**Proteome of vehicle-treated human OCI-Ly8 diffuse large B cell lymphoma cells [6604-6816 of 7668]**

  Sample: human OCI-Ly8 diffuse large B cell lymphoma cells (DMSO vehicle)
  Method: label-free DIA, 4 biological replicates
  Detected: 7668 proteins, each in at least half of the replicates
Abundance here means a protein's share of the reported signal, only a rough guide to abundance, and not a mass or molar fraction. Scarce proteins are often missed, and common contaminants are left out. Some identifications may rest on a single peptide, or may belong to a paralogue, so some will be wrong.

  PRKAB1 5'-AMP-activated protein kinase subunit beta-1; 1.7 ppm
  POLR3H DNA-directed RNA polymerase III subunit RPC8; 1.7 ppm
  TXNDC16 Thioredoxin domain-containing protein 16; 1.7 ppm
  PANK1/PANK3 Pantothenate kinase 1; 1.7 ppm
  SNX14 Sorting nexin-14; 1.7 ppm
  WIPF2 WAS/WASL-interacting protein family member 2; 1.7 ppm
  NHEJ1 Non-homologous end-joining factor 1; 1.7 ppm
  DYNLT3 Dynein light chain Tctex-type 3; 1.7 ppm
  CRY2 Cryptochrome-2; 1.7 ppm
  TMEM238 Transmembrane protein 238; 1.7 ppm
  SLC9A6 Sodium/hydrogen exchanger 6; 1.7 ppm
  CBFA2T3 Protein CBFA2T3; 1.7 ppm
  ZBED5 Zinc finger BED domain-containing protein 5; 1.7 ppm
  FEM1A Protein fem-1 homolog A; 1.7 ppm
  OVCA2 Esterase OVCA2; 1.7 ppm
  CLK4 Dual specificity protein kinase CLK4; 1.7 ppm
  CDK19 Cyclin-dependent kinase 19; 1.7 ppm
  ARMC9 LisH domain-containing protein ARMC9; 1.7 ppm
  COQ4 Ubiquinone biosynthesis protein COQ4 homolog, mitochondrial; 1.7 ppm
  FUT8 Alpha-(1,6)-fucosyltransferase; 1.7 ppm
  RMND1 Required for meiotic nuclear division protein 1 homolog; 1.7 ppm
  DONSON Protein downstream neighbor of Son; 1.7 ppm
  DENND1A DENN domain-containing protein 1A; 1.6 ppm
  ARSA Arylsulfatase A; 1.6 ppm
  LIN54 Protein lin-54 homolog; 1.6 ppm
  FBXL8 F-box/LRR-repeat protein 8; 1.6 ppm
  FCSK L-fucose kinase; 1.6 ppm, found in 3 of 4
  TTC13 Tetratricopeptide repeat protein 13; 1.6 ppm
  NUS1 Dehydrodolichyl diphosphate synthase complex subunit NUS1; 1.6 ppm
  RWDD3 RWD domain-containing protein 3; 1.6 ppm
  ACP6 Lysophosphatidic acid phosphatase type 6; 1.6 ppm, found in 3 of 4
  ALG10/ALG10B Dol-P-Glc:Glc(2)Man(9)GlcNAc(2)-PP-Dol alpha-1,2-glucosyltransferase; 1.6 ppm
  STYX Serine/threonine/tyrosine-interacting protein; 1.6 ppm
  PABIR2 PABIR family member 2; 1.6 ppm
  TMEM131 Transmembrane protein 131; 1.6 ppm
  UBL3 Ubiquitin-like protein 3; 1.6 ppm, found in 2 of 4
  UBAP1 Ubiquitin-associated protein 1; 1.6 ppm
  LDLRAP1 Low density lipoprotein receptor adapter protein 1; 1.6 ppm
  ERCC5 DNA excision repair protein ERCC-5; 1.6 ppm
  ULK3 Serine/threonine-protein kinase ULK3; 1.6 ppm
  THAP4 Peroxynitrite isomerase THAP4; 1.6 ppm
  ST6GALNAC4 Alpha-N-acetyl-neuraminyl-2,3-beta-galactosyl-1,3-N-acetyl-galactosaminide alpha-2,6-sialyltransferase; 1.6 ppm
  COMMD8 COMM domain-containing protein 8; 1.6 ppm
  GOLM2 Protein GOLM2; 1.6 ppm
  ZNF91 Zinc finger protein 91; 1.6 ppm, found in 2 of 4
  ABHD14A Protein ABHD14A; 1.6 ppm
  LAX1 Lymphocyte transmembrane adapter 1; 1.6 ppm
  ADARB1 Double-stranded RNA-specific editase 1; 1.6 ppm
  HHEX Hematopoietically-expressed homeobox protein HHEX; 1.6 ppm
  KDM4A Lysine-specific demethylase 4A; 1.6 ppm
  BCOR BCL-6 corepressor; 1.6 ppm
  ACP3 Prostatic acid phosphatase; 1.6 ppm
  CXXC5 CXXC-type zinc finger protein 5; 1.6 ppm
  ZNF274 Neurotrophin receptor-interacting factor homolog; 1.6 ppm
  TP63 Tumor protein 63; 1.6 ppm
  TMEM50A Transmembrane protein 50A; 1.6 ppm
  NDUFB1 NADH dehydrogenase [ubiquinone] 1 beta subcomplex subunit 1; 1.6 ppm
  SECISBP2 Selenocysteine insertion sequence-binding protein 2; 1.6 ppm
  SLC35B4 Nucleotide sugar transporter SLC35B4; 1.6 ppm, found in 3 of 4
  MFSD6 Major facilitator superfamily domain-containing protein 6; 1.6 ppm
  ALKBH6 Probable RNA/DNA demethylase ALKBH6; 1.6 ppm
  TMEM208 Transmembrane protein 208; 1.6 ppm, found in 3 of 4
  METTL21A Protein N-lysine methyltransferase METTL21A; 1.6 ppm
  TMEM167B Protein kish-B; 1.6 ppm
  PCGF1 Polycomb group RING finger protein 1; 1.5 ppm, found in 3 of 4
  KLHDC3 Kelch domain-containing protein 3; 1.5 ppm, found in 3 of 4
  SHFL Shiftless antiviral inhibitor of ribosomal frameshifting protein; 1.5 ppm
  MED22 Mediator of RNA polymerase II transcription subunit 22; 1.5 ppm
  SLC19A2 Thiamine transporter 1; 1.5 ppm
  CCDC91 Coiled-coil domain-containing protein 91; 1.5 ppm
  TRAF5 TNF receptor-associated factor 5; 1.5 ppm
  CASP10 Caspase-10; 1.5 ppm
  SNTG1 Gamma-1-syntrophin; 1.5 ppm
  MYSM1 Deubiquitinase MYSM1; 1.5 ppm
  NPRL2 GATOR1 complex protein NPRL2; 1.5 ppm
  CD55 Complement decay-accelerating factor; 1.5 ppm
  CEP83 Centrosomal protein of 83 kDa; 1.5 ppm
  ABLIM2 Actin-binding LIM protein 2; 1.5 ppm
  SLC25A26 Mitochondrial S-adenosylmethionine carrier protein; 1.5 ppm, found in 3 of 4
  DCAF10 DDB1- and CUL4-associated factor 10; 1.5 ppm
  ZNF768 Zinc finger protein 768; 1.5 ppm
  NUDT6 Nucleoside diphosphate-linked moiety X motif 6; 1.5 ppm
  VASN Vasorin; 1.5 ppm
  CMTR2 Cap-specific mRNA (nucleoside-2'-O-)-methyltransferase 2; 1.5 ppm
  TTC21B Tetratricopeptide repeat protein 21B; 1.5 ppm
  ZKSCAN1 Zinc finger protein with KRAB and SCAN domains 1; 1.5 ppm
  YBEY Endoribonuclease YbeY; 1.5 ppm
  GTDC1 tRNA-queuosine alpha-mannosyltransferase; 1.5 ppm
  SCAI Protein SCAI; 1.5 ppm
  SCAP Sterol regulatory element-binding protein cleavage-activating protein; 1.5 ppm
  IRF7 Interferon regulatory factor 7; 1.5 ppm
  TACC1 Transforming acidic coiled-coil-containing protein 1; 1.5 ppm
  ZFP82 Zinc finger protein 82 homolog; 1.5 ppm, found in 3 of 4
  KLHL26 Kelch-like protein 26; 1.5 ppm
  TCTN3 Tectonic-3; 1.5 ppm
  RCE1 CAAX prenyl protease 2; 1.5 ppm
  GFOD1/GFOD2 Glucose-fructose oxidoreductase domain-containing protein 1; 1.5 ppm
  LARP1B La-related protein 1B; 1.5 ppm
  PARD6B/PARD6A/PARD6G Partitioning defective 6 homolog beta; 1.5 ppm
  PDZD11 PDZ domain-containing protein 11; 1.5 ppm
  IMMP1L Mitochondrial inner membrane protease subunit 1; 1.5 ppm
  URM1 Ubiquitin-related modifier 1; 1.5 ppm, found in 3 of 4
  H1-10 Histone H1.10; 1.5 ppm
  RIMKLB Beta-citrylglutamate synthase B; 1.5 ppm
  PLEKHM2 Pleckstrin homology domain-containing family M member 2; 1.5 ppm
  ZNF184 Zinc finger protein 184; 1.5 ppm
  TBC1D7 TBC1 domain family member 7; 1.5 ppm
  RIC1 Guanine nucleotide exchange factor subunit RIC1; 1.4 ppm
  CSPP1 Centrosome and spindle pole-associated protein 1; 1.4 ppm
  YIPF1 Protein YIPF1; 1.4 ppm
  SNX20 Sorting nexin-20; 1.4 ppm
  HYCC2 Hyccin 2; 1.4 ppm
  KCTD12 BTB/POZ domain-containing protein KCTD12; 1.4 ppm
  ENTR1 Endosome-associated-trafficking regulator 1; 1.4 ppm
  ANKRD49 Ankyrin repeat domain-containing protein 49; 1.4 ppm
  RNF6 E3 ubiquitin-protein ligase RNF6; 1.4 ppm, found in 3 of 4
  CABLES1 CDK5 and ABL1 enzyme substrate 1; 1.4 ppm
  DXO Decapping and exoribonuclease protein; 1.4 ppm
  FAM204A Protein FAM204A; 1.4 ppm, found in 2 of 4
  TRPC4AP Short transient receptor potential channel 4-associated protein; 1.4 ppm
  TBKBP1 TANK-binding kinase 1-binding protein 1; 1.4 ppm, found in 2 of 4
  PRKG2 cGMP-dependent protein kinase 2; 1.4 ppm, found in 3 of 4
  FAM3A Protein FAM3A; 1.4 ppm
  EXT2 Exostosin-2; 1.4 ppm
  USF1 Upstream stimulatory factor 1; 1.4 ppm
  ACAD10 Acyl-CoA dehydrogenase family member 10; 1.4 ppm
  E2F3 Transcription factor E2F3; 1.4 ppm
  THBS1 Thrombospondin-1; 1.4 ppm
  C8orf82 UPF0598 protein C8orf82; 1.4 ppm
  DPY19L3 Protein C-mannosyl-transferase DPY19L3; 1.4 ppm
  ICOSLG ICOS ligand; 1.4 ppm
  SAV1 Protein salvador homolog 1; 1.4 ppm
  TAF10 Transcription initiation factor TFIID subunit 10; 1.4 ppm
  HLA-DOA HLA class II histocompatibility antigen, DO alpha chain; 1.4 ppm
  TMEM171 Transmembrane protein 171; 1.4 ppm
  OLFML2A Olfactomedin-like protein 2A; 1.4 ppm
  TCEAL1 Transcription elongation factor A protein-like 1; 1.4 ppm, found in 3 of 4
  ZBTB7A Zinc finger and BTB domain-containing protein 7A; 1.4 ppm
  CINP Cyclin-dependent kinase 2-interacting protein; 1.4 ppm
  PNOC Prepronociceptin; 1.4 ppm, found in 3 of 4
  NAPEPLD N-acyl-phosphatidylethanolamine-hydrolyzing phospholipase D; 1.4 ppm
  CCNE1 G1/S-specific cyclin-E1; 1.4 ppm
  SFXN3 Sideroflexin-3; 1.4 ppm
  CEP120 Centrosomal protein of 120 kDa; 1.4 ppm
  SEMA4B Semaphorin-4B; 1.4 ppm
  ATE1 Arginyl-tRNA--protein transferase 1; 1.4 ppm
  BACH1 Transcription regulator protein BACH1; 1.4 ppm
  RAB12 Ras-related protein Rab-12; 1.4 ppm
  DNAJC14 DnaJ homolog subfamily C member 14; 1.3 ppm
  SLFN13 Schlafen family member 13; 1.3 ppm
  CYREN Cell cycle regulator of non-homologous end joining; 1.3 ppm
  FHL3 Four and a half LIM domains protein 3; 1.3 ppm
  PHYHD1 Phytanoyl-CoA dioxygenase domain-containing protein 1; 1.3 ppm
  H2BC18/H2BC9 Histone H2B type 2-F; 1.3 ppm
  HLA-DQB1 HLA class II histocompatibility antigen, DQ beta 1 chain; 1.3 ppm
  FBXO6 F-box only protein 6; 1.3 ppm
  USP42 Ubiquitin carboxyl-terminal hydrolase 42; 1.3 ppm
  MTFR2 Mitochondrial fission regulator 2; 1.3 ppm
  GATAD1 GATA zinc finger domain-containing protein 1; 1.3 ppm
  ARL6IP6 ADP-ribosylation factor-like protein 6-interacting protein 6; 1.3 ppm
  B4GALT5 Beta-1,4-galactosyltransferase 5; 1.3 ppm
  AGFG2 Arf-GAP domain and FG repeat-containing protein 2; 1.3 ppm
  SYNJ1 Synaptojanin-1; 1.3 ppm
  DYNC2LI1 Cytoplasmic dynein 2 light intermediate chain 1; 1.3 ppm
  FBXL3 F-box/LRR-repeat protein 3; 1.3 ppm
  SNRNP35 U11/U12 small nuclear ribonucleoprotein 35 kDa protein; 1.3 ppm
  USP20 Ubiquitin carboxyl-terminal hydrolase 20; 1.3 ppm
  PDE4A 3',5'-cyclic-AMP phosphodiesterase 4A; 1.3 ppm
  SLC4A11 Solute carrier family 4 member 11; 1.3 ppm
  MAN2A2 Alpha-mannosidase 2x; 1.3 ppm, found in 3 of 4
  JRK Jerky protein homolog; 1.3 ppm
  TNFRSF13B Tumor necrosis factor receptor superfamily member 13B; 1.3 ppm
  JUNB Transcription factor JunB; 1.3 ppm
  B4GALT7 Beta-1,4-galactosyltransferase 7; 1.3 ppm
  AFF1 AF4/FMR2 family member 1; 1.3 ppm
  STRIP2 Striatin-interacting protein 2; 1.3 ppm
  BCL2L1 Bcl-2-like protein 1; 1.3 ppm
  TMEM242 Transmembrane protein 242; 1.3 ppm, found in 3 of 4
  EPPK1 Epiplakin; 1.3 ppm
  CFAP418 Cilia- and flagella-associated protein 418; 1.3 ppm, found in 3 of 4
  ZNF668 Zinc finger protein 668; 1.3 ppm
  CLN5 Bis(monoacylglycero)phosphate synthase CLN5; 1.3 ppm
  CENPN Centromere protein N; 1.3 ppm
  PER1 Period circadian protein homolog 1; 1.3 ppm
  TRERF1 Transcriptional-regulating factor 1; 1.3 ppm
  IL4R Interleukin-4 receptor subunit alpha; 1.3 ppm
  CENPO Centromere protein O; 1.3 ppm
  ADAM9 Disintegrin and metalloproteinase domain-containing protein 9; 1.3 ppm
  UBE3B Ubiquitin-protein ligase E3B; 1.3 ppm
  JMY Junction-mediating and -regulatory protein; 1.3 ppm
  DOP1A Protein DOP1A; 1.3 ppm, found in 3 of 4
  SENP5 Sentrin-specific protease 5; 1.3 ppm
  BICRA BRD4-interacting chromatin-remodeling complex-associated protein; 1.3 ppm
  ATP2B4 Plasma membrane calcium-transporting ATPase 4; 1.3 ppm
  S100A8 Protein S100-A8; 1.3 ppm, found in 3 of 4
  DHRS2 Dehydrogenase/reductase SDR family member 2, mitochondrial; 1.3 ppm
  CASP9 Caspase-9; 1.2 ppm
  MRNIP MRN complex-interacting protein; 1.2 ppm
  TNFAIP8L1 Tumor necrosis factor alpha-induced protein 8-like protein 1; 1.2 ppm
  TUFT1 Tuftelin; 1.2 ppm
  SMPDL3B Acid sphingomyelinase-like phosphodiesterase 3b; 1.2 ppm
  PAGR1 PAXIP1-associated glutamate-rich protein 1; 1.2 ppm
  PPP3CC Serine/threonine-protein phosphatase 2B catalytic subunit gamma isoform; 1.2 ppm
  AP5B1 AP-5 complex subunit beta-1; 1.2 ppm
  ELL3 RNA polymerase II elongation factor ELL3; 1.2 ppm
  IMPACT Protein IMPACT; 1.2 ppm
  MMADHC Cobalamin trafficking protein CblD; 1.2 ppm
  SIMC1 SUMO-interacting motif-containing protein 1; 1.2 ppm
  GRK5 G protein-coupled receptor kinase 5; 1.2 ppm
  B4GALT3 Beta-1,4-galactosyltransferase 3; 1.2 ppm
  TCEAL5/TCEAL3/TCEAL6 Transcription elongation factor A protein-like 5; 1.2 ppm
  TRIOBP TRIO and F-actin-binding protein; 1.2 ppm
  TRAF3IP2 E3 ubiquitin ligase TRAF3IP2; 1.2 ppm